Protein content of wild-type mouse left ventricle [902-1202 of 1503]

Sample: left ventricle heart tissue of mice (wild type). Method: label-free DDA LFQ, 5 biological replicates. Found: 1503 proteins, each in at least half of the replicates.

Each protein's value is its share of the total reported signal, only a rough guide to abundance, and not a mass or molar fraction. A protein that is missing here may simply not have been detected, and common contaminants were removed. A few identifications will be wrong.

902. Septin11 (Septin-11): 25 ppm
903. Afg1l (AFG1-like ATPase): 25 ppm
904. Picalm (Phosphatidylinositol-binding clathrin assembly protein): 25 ppm
905. Dnaja3 (DnaJ homolog subfamily A member 3, mitochondrial): 25 ppm
906. Pdlim3 (PDZ and LIM domain protein 3): 25 ppm
907. Arpc2 (Actin-related protein 2/3 complex subunit 2): 25 ppm
908. Cand1 (Cullin-associated NEDD8-dissociated protein 1): 25 ppm
909. Acp1 (Low molecular weight phosphotyrosine protein phosphatase): 25 ppm
910. Ssbp1 (Single-stranded DNA-binding protein, mitochondrial): 25 ppm
911. Rpl30 (Large ribosomal subunit protein eL30): 25 ppm
912. Isoc1 (Isochorismatase domain-containing protein 1): 25 ppm
913. Prps1 (Ribose-phosphate pyrophosphokinase 1): 25 ppm
914. Pakap (PALM2-AKAP2 fusion protein): 25 ppm
915. Clpp (ATP-dependent Clp protease proteolytic subunit, mitochondrial): 25 ppm
916. Synpo (Synaptopodin): 25 ppm
917. Cacna2d1 (Voltage-dependent calcium channel subunit alpha-2/delta-1): 25 ppm
918. Ogn (Mimecan): 25 ppm
919. Palmd (Palmdelphin): 25 ppm
920. Bola1 (BolA-like protein 1): 24 ppm
921. Rps27 (Small ribosomal subunit protein eS27): 24 ppm
922. Mcur1 (Mitochondrial calcium uniporter regulator 1): 24 ppm
923. Tmem143 (Transmembrane protein 143): 24 ppm
924. Ghitm (Growth hormone-inducible transmembrane protein): 24 ppm
925. Epb41l2 (Band 4.1-like protein 2): 24 ppm, found in 4 of 5
926. Vps29 (Vacuolar protein sorting-associated protein 29): 24 ppm
927. Epb41 (Protein 4.1): 24 ppm
928. Dhodh (Dihydroorotate dehydrogenase (quinone), mitochondrial): 24 ppm, found in 4 of 5
929. Tmem126a (Transmembrane protein 126A): 24 ppm
930. Dpep1 (Dipeptidase 1): 24 ppm
931. Rpl10/Rpl10l (Large ribosomal subunit protein uL16): 24 ppm
932. Fblim1 (Filamin-binding LIM protein 1): 24 ppm
933. Hnrnpa0 (Heterogeneous nuclear ribonucleoprotein A0): 24 ppm
934. Anxa1 (Annexin A1): 24 ppm
935. Capns1 (Calpain small subunit 1): 24 ppm
936. Bcap31 (B-cell receptor-associated protein 31): 24 ppm
937. Csrp1 (Cysteine and glycine-rich protein 1): 24 ppm
938. Glrx5 (Glutaredoxin-related protein 5, mitochondrial): 24 ppm
939. Parvb (Beta-parvin): 24 ppm
940. Tomm70 (Mitochondrial import receptor subunit TOM70): 24 ppm
941. Lims1 (LIM and senescent cell antigen-like-containing domain protein 1): 24 ppm
942. Ciapin1 (Anamorsin): 23 ppm
943. Q8VE95 (UPF0598 protein C8orf82 homolog): 23 ppm
944. Bpgm (Bisphosphoglycerate mutase): 23 ppm
945. Dusp3 (Dual specificity protein phosphatase 3): 23 ppm
946. Acsf3 (Malonate--CoA ligase ACSF3, mitochondrial): 23 ppm
947. mt-Nd2 (NADH-ubiquinone oxidoreductase chain 2): 23 ppm
948. Pmpcb (Mitochondrial-processing peptidase subunit beta): 23 ppm
949. Eif4g1 (Eukaryotic translation initiation factor 4 gamma 1): 23 ppm
950. Ctnna2 (Catenin alpha-2): 23 ppm, found in 4 of 5
951. Prelp (Prolargin): 23 ppm
952. Rad23b (UV excision repair protein RAD23 homolog B): 23 ppm
953. Rpl32 (Large ribosomal subunit protein eL32): 23 ppm
954. Actr1b (Beta-centractin): 22 ppm
955. Cyb5b (Cytochrome b5 type B): 22 ppm
956. Mypn (Myopalladin): 22 ppm
957. Slc25a42 (Mitochondrial coenzyme A transporter SLC25A42): 22 ppm
958. Psmd6 (26S proteasome non-ATPase regulatory subunit 6): 22 ppm, found in 4 of 5
959. Hdgf (Hepatoma-derived growth factor): 22 ppm
960. Pfkl (ATP-dependent 6-phosphofructokinase, liver type): 22 ppm
961. Fus (RNA-binding protein FUS): 22 ppm
962. Mthfd1 (C-1-tetrahydrofolate synthase, cytoplasmic): 22 ppm
963. S100a13 (Protein S100-A13): 22 ppm, found in 4 of 5
964. Rpl23 (Large ribosomal subunit protein uL14): 21 ppm
965. Ktn1 (Kinectin): 21 ppm
966. Impa1 (Inositol monophosphatase 1): 21 ppm
967. Ndufb2 (NADH dehydrogenase [ubiquinone] 1 beta subcomplex subunit 2, mitochondrial): 21 ppm, found in 3 of 5
968. Kyat1 (Kynurenine--oxoglutarate transaminase 1): 21 ppm
969. Rbmxl1/Rbmx (RNA binding motif protein, X-linked-like-1): 21 ppm
970. Iba57 (Iron-sulfur cluster assembly factor IBA57, mitochondrial): 21 ppm
971. Spryd4 (SPRY domain-containing protein 4): 21 ppm
972. Rars1 (Arginine--tRNA ligase, cytoplasmic): 21 ppm
973. Syncrip (Heterogeneous nuclear ribonucleoprotein Q): 21 ppm
974. Lamp1 (Lysosome-associated membrane glycoprotein 1): 21 ppm
975. Hdlbp (Vigilin): 21 ppm
976. Prep (Prolyl endopeptidase): 21 ppm
977. Pura (Transcriptional activator protein Pur-alpha): 21 ppm
978. Eea1 (Early endosome antigen 1): 21 ppm
979. Rpl17 (Large ribosomal subunit protein uL22): 21 ppm, found in 4 of 5
980. Rps17 (Small ribosomal subunit protein eS17): 21 ppm
981. Ahsa1 (Activator of 90 kDa heat shock protein ATPase homolog 1): 21 ppm
982. Rab1a (Ras-related protein Rab-1A): 21 ppm
983. Arpc3 (Actin-related protein 2/3 complex subunit 3): 20 ppm
984. Srsf7 (Serine/arginine-rich splicing factor 7): 20 ppm, found in 4 of 5
985. Rpl15 (Large ribosomal subunit protein eL15): 20 ppm
986. Flot1 (Flotillin-1): 20 ppm
987. Gk (Glycerol kinase): 20 ppm
988. Lclat1 (Lysocardiolipin acyltransferase 1): 20 ppm
989. Iscu (Iron-sulfur cluster assembly enzyme ISCU): 20 ppm
990. Ppib (Peptidyl-prolyl cis-trans isomerase B): 20 ppm
991. Eml1 (Echinoderm microtubule-associated protein-like 1): 20 ppm
992. Ncam1 (Neural cell adhesion molecule 1): 20 ppm, found in 4 of 5
993. Capn2 (Calpain-2 catalytic subunit): 20 ppm, found in 4 of 5
994. Pa2g4 (Proliferation-associated protein 2G4): 20 ppm
995. Gnas (Guanine nucleotide-binding protein G(s) subunit alpha isoforms XLas): 20 ppm
996. Asph (Aspartyl/asparaginyl beta-hydroxylase): 20 ppm
997. Vwa5a (von Willebrand factor A domain-containing protein 5A): 20 ppm
998. Psmb7 (Proteasome subunit beta type-7): 20 ppm
999. Nedd4 (E3 ubiquitin-protein ligase NEDD4): 20 ppm
1000. Rps21 (Small ribosomal subunit protein eS21): 20 ppm
1001. Ppp2r2a (Serine/threonine-protein phosphatase 2A 55 kDa regulatory subunit B alpha isoform): 20 ppm
1002. Psmd4 (26S proteasome non-ATPase regulatory subunit 4): 20 ppm
1003. Vamp3 (Vesicle-associated membrane protein 3): 20 ppm
1004. Lmnb2 (Lamin-B2): 20 ppm
1005. Cfd (Complement factor D): 20 ppm
1006. Eif1/Eif1b (Eukaryotic translation initiation factor 1): 20 ppm
1007. Ap2a2 (AP-2 complex subunit alpha-2): 20 ppm
1008. Xdh (Xanthine dehydrogenase/oxidase): 20 ppm
1009. Msi2 (RNA-binding protein Musashi homolog 2): 20 ppm
1010. Tns2 (Tensin-2): 20 ppm
1011. Oxsm (3-oxoacyl-[acyl-carrier-protein] synthase, mitochondrial): 20 ppm
1012. Rrbp1 (Ribosome-binding protein 1): 19 ppm
1013. Arpc4 (Actin-related protein 2/3 complex subunit 4): 19 ppm
1014. Rps10 (Small ribosomal subunit protein eS10): 19 ppm
1015. Hspa4l (Heat shock 70 kDa protein 4L): 19 ppm
1016. Echdc3 (Enoyl-CoA hydratase domain-containing protein 3, mitochondrial): 19 ppm
1017. Gstm5 (Glutathione S-transferase Mu 5): 19 ppm
1018. Farsb (Phenylalanine--tRNA ligase beta subunit): 19 ppm, found in 4 of 5
1019. Pfkp (ATP-dependent 6-phosphofructokinase, platelet type): 19 ppm
1020. Macroh2a1 (Core histone macro-H2A.1): 19 ppm, found in 4 of 5
1021. Ighg2a/Ighg (Immunoglobulin heavy constant gamma 2A): 19 ppm
1022. Psma2 (Proteasome subunit alpha type-2): 19 ppm
1023. Hnrnph1 (Heterogeneous nuclear ribonucleoprotein H): 19 ppm
1024. Ppp1r3a (Protein phosphatase 1 regulatory subunit 3A): 19 ppm
1025. Chchd4 (Mitochondrial intermembrane space import and assembly protein 40): 19 ppm
1026. Rpl27a (Large ribosomal subunit protein uL15): 19 ppm
1027. Rps11 (Small ribosomal subunit protein uS17): 19 ppm
1028. Rras2 (Ras-related protein R-Ras2): 19 ppm
1029. Hagh (Hydroxyacylglutathione hydrolase, mitochondrial): 19 ppm
1030. Apoe (Apolipoprotein E): 19 ppm
1031. Msrb3 (Methionine-R-sulfoxide reductase B3, mitochondrial): 19 ppm
1032. Anxa4 (Annexin A4): 19 ppm
1033. Hccs (Holocytochrome c-type synthase): 19 ppm
1034. Nudc (Nuclear migration protein nudC): 19 ppm, found in 4 of 5
1035. Gars1 (Glycine--tRNA ligase): 19 ppm
1036. Twf2 (Twinfilin-2): 19 ppm
1037. Ap2b1 (AP-2 complex subunit beta): 19 ppm
1038. Zyx (Zyxin): 19 ppm, found in 4 of 5
1039. Fgf1 (Fibroblast growth factor 1): 19 ppm
1040. Skp1 (S-phase kinase-associated protein 1): 19 ppm
1041. As3mt (Arsenite methyltransferase): 19 ppm
1042. Tubb2b (Tubulin beta-2B chain): 18 ppm
1043. Abcb7 (Iron-sulfur clusters transporter ABCB7, mitochondrial): 18 ppm
1044. Tinagl1 (Tubulointerstitial nephritis antigen-like): 18 ppm
1045. Coro6 (Coronin-6): 18 ppm
1046. Psmd12 (26S proteasome non-ATPase regulatory subunit 12): 18 ppm
1047. Vtn (Vitronectin): 18 ppm, found in 4 of 5
1048. Sord (Sorbitol dehydrogenase): 18 ppm
1049. Septin2 (Septin-2): 18 ppm
1050. Cd81 (CD81 antigen): 18 ppm
1051. Matr3 (Matrin-3): 18 ppm
1052. Nudt2 (Bis(5'-nucleosyl)-tetraphosphatase [asymmetrical]): 18 ppm
1053. Ybx3 (Y-box-binding protein 3): 18 ppm
1054. Psma3 (Proteasome subunit alpha type-3): 17 ppm
1055. Txnrd1 (Thioredoxin reductase 1, cytoplasmic): 17 ppm, found in 4 of 5
1056. Ctbp1 (C-terminal-binding protein 1): 17 ppm
1057. Eml2 (Echinoderm microtubule-associated protein-like 2): 17 ppm
1058. Eif2s3x/Eif2s3y (Eukaryotic translation initiation factor 2 subunit 3, X-linked): 17 ppm
1059. Chchd6 (MICOS complex subunit Mic25): 17 ppm
1060. Bag2 (BAG family molecular chaperone regulator 2): 17 ppm
1061. Serhl (Serine hydrolase-like protein): 17 ppm
1062. Bola3 (BolA-like protein 3): 17 ppm
1063. Agk (Acylglycerol kinase, mitochondrial): 17 ppm
1064. Ndufaf3 (NADH dehydrogenase [ubiquinone] 1 alpha subcomplex assembly factor 3): 17 ppm
1065. Pdpr (Pyruvate dehydrogenase phosphatase regulatory subunit, mitochondrial): 17 ppm
1066. Mmaa (Methylmalonic aciduria type A homolog, mitochondrial): 17 ppm
1067. Rpl21 (Large ribosomal subunit protein eL21): 17 ppm, found in 4 of 5
1068. Cmpk1 (UMP-CMP kinase): 17 ppm
1069. Isca2 (Iron-sulfur cluster assembly 2 homolog, mitochondrial): 17 ppm
1070. Gpc1 (Glypican-1): 17 ppm
1071. Uso1 (General vesicular transport factor p115): 17 ppm
1072. Cdc37 (Hsp90 co-chaperone Cdc37): 17 ppm
1073. Sar1a (Small COPII coat GTPase SAR1A): 17 ppm
1074. Lpp (Lipoma-preferred partner homolog): 17 ppm, found in 4 of 5
1075. Mvp (Major vault protein): 17 ppm
1076. Clic1 (Chloride intracellular channel protein 1): 17 ppm
1077. Mtap (S-methyl-5'-thioadenosine phosphorylase): 17 ppm
1078. Dpt (Dermatopontin): 16 ppm, found in 4 of 5
1079. Elavl1 (ELAV-like protein 1): 16 ppm
1080. Pam16 (Mitochondrial import inner membrane translocase subunit TIM16): 16 ppm
1081. Strap (Serine-threonine kinase receptor-associated protein): 16 ppm
1082. Rab5c (Ras-related protein Rab-5C): 16 ppm
1083. Metap2 (Methionine aminopeptidase 2): 16 ppm
1084. Tmed10 (Transmembrane emp24 domain-containing protein 10): 16 ppm
1085. Rala (Ras-related protein Ral-A): 16 ppm
1086. Trim54 (Tripartite motif-containing protein 54): 16 ppm, found in 4 of 5
1087. Sec13 (Protein SEC13 homolog): 16 ppm
1088. Ezr (Ezrin): 16 ppm
1089. Btf3 (Transcription factor BTF3): 16 ppm
1090. Tpd52l2 (Tumor protein D54): 16 ppm
1091. Clasp1 (CLIP-associating protein 1): 16 ppm, found in 4 of 5
1092. Coa7 (Cytochrome c oxidase assembly factor 7): 16 ppm
1093. Arcn1 (Coatomer subunit delta): 16 ppm
1094. Serpinf2 (Alpha-2-antiplasmin): 16 ppm
1095. Qars1 (Glutamine--tRNA ligase): 16 ppm
1096. Rpl36 (Large ribosomal subunit protein eL36): 16 ppm
1097. Popdc1 (Popeye domain-containing protein 1): 16 ppm
1098. Pdcd5 (Programmed cell death protein 5): 16 ppm
1099. Cops4 (COP9 signalosome complex subunit 4): 16 ppm
1100. Hrg (Histidine-rich glycoprotein): 15 ppm
1101. Itih4 (Inter alpha-trypsin inhibitor, heavy chain 4): 15 ppm
1102. Itih2 (Inter-alpha-trypsin inhibitor heavy chain H2): 15 ppm
1103. Blvra (Biliverdin reductase A): 15 ppm
1104. Scrn3 (Secernin-3): 15 ppm
1105. Apeh (Acylamino-acid-releasing enzyme): 15 ppm
1106. Cox8b (Cytochrome c oxidase subunit 8B, mitochondrial): 15 ppm
1107. Fam136a (Protein FAM136A): 15 ppm
1108. Htra2 (Serine protease HTRA2, mitochondrial): 15 ppm
1109. Armc1 (Armadillo repeat-containing protein 1): 15 ppm
1110. Oxsr1 (Serine/threonine-protein kinase OSR1): 15 ppm
1111. Plaa (Phospholipase A-2-activating protein): 15 ppm
1112. Psmb2 (Proteasome subunit beta type-2): 15 ppm, found in 4 of 5
1113. Tor1aip1 (Torsin-1A-interacting protein 1): 15 ppm
1114. Cnn3 (Calponin-3): 15 ppm, found in 4 of 5
1115. Itih1 (Inter-alpha-trypsin inhibitor heavy chain H1): 15 ppm
1116. Kpna3 (Importin subunit alpha-4): 15 ppm
1117. Vps26a (Vacuolar protein sorting-associated protein 26A): 15 ppm
1118. Pnpt1 (Polyribonucleotide nucleotidyltransferase 1, mitochondrial): 15 ppm
1119. Coa3 (Cytochrome c oxidase assembly factor 3 homolog, mitochondrial): 15 ppm
1120. Tom1l2 (TOM1-like protein 2): 15 ppm
1121. Uchl1 (Ubiquitin carboxyl-terminal hydrolase isozyme L1): 15 ppm
1122. Sypl1 (Synaptophysin-like protein 1): 15 ppm
1123. Eif3b (Eukaryotic translation initiation factor 3 subunit B): 15 ppm
1124. Nap1l1 (Nucleosome assembly protein 1-like 1): 15 ppm
1125. Spta1 (Spectrin alpha chain, erythrocytic 1): 15 ppm
1126. Rpl18 (Large ribosomal subunit protein eL18): 15 ppm
1127. Stom (Stomatin): 15 ppm
1128. Timm8b (Mitochondrial import inner membrane translocase subunit Tim8 B): 15 ppm
1129. Rab18 (Ras-related protein Rab-18): 15 ppm
1130. Hprt1 (Hypoxanthine-guanine phosphoribosyltransferase): 15 ppm
1131. Opa3 (Optic atrophy 3 protein homolog): 15 ppm
1132. Gimap4 (GTPase IMAP family member 4): 15 ppm
1133. Vars1 (Valine--tRNA ligase): 15 ppm
1134. Glg1 (Golgi apparatus protein 1): 15 ppm, found in 4 of 5
1135. Fah (Fumarylacetoacetase): 15 ppm
1136. Psmd14 (26S proteasome non-ATPase regulatory subunit 14): 15 ppm
1137. Map3k20 (Mitogen-activated protein kinase kinase kinase 20): 14 ppm
1138. Arpc1a (Actin-related protein 2/3 complex subunit 1A): 14 ppm, found in 4 of 5
1139. Ube2k (Ubiquitin-conjugating enzyme E2 K): 14 ppm
1140. Dynlrb1 (Dynein light chain roadblock-type 1): 14 ppm
1141. Pmm2 (Phosphomannomutase 2): 14 ppm
1142. Mapre1 (Microtubule-associated protein RP/EB family member 1): 14 ppm
1143. Dcps (m7GpppX diphosphatase): 14 ppm
1144. Actr2 (Actin-related protein 2): 14 ppm
1145. Nme1 (Nucleoside diphosphate kinase A): 14 ppm
1146. Napa (Alpha-soluble NSF attachment protein): 14 ppm, found in 4 of 5
1147. Ipo5 (Importin-5): 14 ppm
1148. Hopx (Homeodomain-only protein): 14 ppm
1149. Hnrnpc (Heterogeneous nuclear ribonucleoproteins C1/C2): 14 ppm
1150. Tpp1 (Tripeptidyl-peptidase 1): 14 ppm, found in 4 of 5
1151. Xpnpep1 (Xaa-Pro aminopeptidase 1): 14 ppm
1152. Ephx1 (Epoxide hydrolase 1): 14 ppm, found in 4 of 5
1153. Ppid (Peptidyl-prolyl cis-trans isomerase D): 14 ppm
1154. Mix23 (Protein MIX23): 14 ppm
1155. Dsc2 (Desmocollin-2): 14 ppm
1156. Mff (Mitochondrial fission factor): 13 ppm
1157. Cst3 (Cystatin-C): 13 ppm, found in 4 of 5
1158. Arl6ip5 (PRA1 family protein 3): 13 ppm
1159. Slc12a7 (Solute carrier family 12 member 7): 13 ppm
1160. Pcbd2 (Pterin-4-alpha-carbinolamine dehydratase 2): 13 ppm, found in 4 of 5
1161. Gcsh (Glycine cleavage system H protein, mitochondrial): 13 ppm, found in 4 of 5
1162. Txndc17 (Thioredoxin domain-containing protein 17): 13 ppm
1163. Acsf2 (Medium-chain acyl-CoA ligase ACSF2, mitochondrial): 13 ppm
1164. Sars2 (Serine--tRNA ligase, mitochondrial): 13 ppm
1165. Mat2a (S-adenosylmethionine synthase isoform type-2): 13 ppm
1166. Rpl9 (Large ribosomal subunit protein uL6): 13 ppm
1167. F13a1 (Coagulation factor XIII A chain): 13 ppm, found in 4 of 5
1168. Slc2a4 (Solute carrier family 2, facilitated glucose transporter member 4): 13 ppm, found in 4 of 5
1169. Eif4b (Eukaryotic translation initiation factor 4B): 13 ppm, found in 4 of 5
1170. Limch1 (LIM and calponin homology domains-containing protein 1): 13 ppm
1171. Pnp (Purine nucleoside phosphorylase): 13 ppm
1172. Ddb1 (DNA damage-binding protein 1): 13 ppm
1173. Myadm (Myeloid-associated differentiation marker): 13 ppm
1174. Pdk4 ([Pyruvate dehydrogenase (acetyl-transferring)] kinase isozyme 4, mitochondrial): 13 ppm, found in 4 of 5
1175. Eif3i (Eukaryotic translation initiation factor 3 subunit I): 13 ppm
1176. Sh3kbp1 (SH3 domain-containing kinase-binding protein 1): 13 ppm, found in 4 of 5
1177. Rpn2 (Dolichyl-diphosphooligosaccharide--protein glycosyltransferase subunit 2): 13 ppm
1178. Hdhd2 (Haloacid dehalogenase-like hydrolase domain-containing protein 2): 13 ppm
1179. B2m (Beta-2-microglobulin): 13 ppm
1180. Cyb5r1 (NADH-cytochrome b5 reductase 1): 13 ppm
1181. Egfr (Epidermal growth factor receptor): 13 ppm, found in 4 of 5
1182. Ppil1 (Peptidyl-prolyl cis-trans isomerase-like 1): 13 ppm, found in 4 of 5
1183. Acyp1 (Acylphosphatase-1): 13 ppm, found in 4 of 5
1184. Flnb (Filamin-B): 13 ppm
1185. Hnrnpul2 (Heterogeneous nuclear ribonucleoprotein U-like protein 2): 13 ppm
1186. Yars1 (Tyrosine--tRNA ligase, cytoplasmic): 12 ppm, found in 4 of 5
1187. Pitpna (Phosphatidylinositol transfer protein alpha isoform): 12 ppm, found in 4 of 5
1188. Snrpd2 (Small nuclear ribonucleoprotein Sm D2): 12 ppm, found in 4 of 5
1189. Acacb (Acetyl-CoA carboxylase 2): 12 ppm
1190. Myzap (Myocardial zonula adherens protein): 12 ppm
1191. Cox6a1 (Cytochrome c oxidase subunit 6A1, mitochondrial): 12 ppm
1192. Fbln5 (Fibulin-5): 12 ppm
1193. Cltb (Clathrin light chain B): 12 ppm, found in 3 of 5
1194. Tiprl (TIP41-like protein): 12 ppm, found in 3 of 5
1195. Phyhd1 (Phytanoyl-CoA dioxygenase domain-containing protein 1): 12 ppm
1196. Ranbp1 (Ran-specific GTPase-activating protein): 12 ppm
1197. Ddah2 (Putative hydrolase DDAH2): 12 ppm
1198. Dhrs7c (Dehydrogenase/reductase SDR family member 7C): 12 ppm
1199. Strn3 (Striatin-3): 12 ppm, found in 4 of 5
1200. Apoc1 (Apolipoprotein C-I): 12 ppm
1201. Farsa (Phenylalanine--tRNA ligase alpha subunit): 12 ppm
1202. Sec22b (Vesicle-trafficking protein SEC22b): 12 ppm